Title: Flavobacterium johnsoniae Fjoh_0556 (Uroporphyrinogen-III synthase)

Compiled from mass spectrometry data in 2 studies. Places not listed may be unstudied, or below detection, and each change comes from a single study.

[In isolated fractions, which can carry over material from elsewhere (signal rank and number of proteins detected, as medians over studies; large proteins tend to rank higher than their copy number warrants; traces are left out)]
cultured cells, outer membrane	no. 59 of 1800 (1 study)
cultured cells, soluble fraction	no. 290 of 2400 (1 study)
cultured cells, culture medium	no. 260 of 1200 (1 study)
cultured cells, membranes	no. 530 of 1800 (1 study)